MIR1 Mitochondrial thiamine pyrophosphate carrier 1 in Candida albicans

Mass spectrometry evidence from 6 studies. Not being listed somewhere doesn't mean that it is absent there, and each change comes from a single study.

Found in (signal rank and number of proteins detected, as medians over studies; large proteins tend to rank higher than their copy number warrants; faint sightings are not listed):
* cultured cells [#200 of 3600 (3 studies, 92 to 220)]
* bone marrow-derived macrophages (Mus musculus with Candida albicans) [#340 of 9300 (1 study)]

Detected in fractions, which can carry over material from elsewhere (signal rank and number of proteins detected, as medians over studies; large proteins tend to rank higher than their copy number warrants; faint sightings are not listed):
* cultured cells, mitochondria [#17 of 2000 (1 study)]
* biofilm, extracellular vesicles [#120 of 400 (1 study)]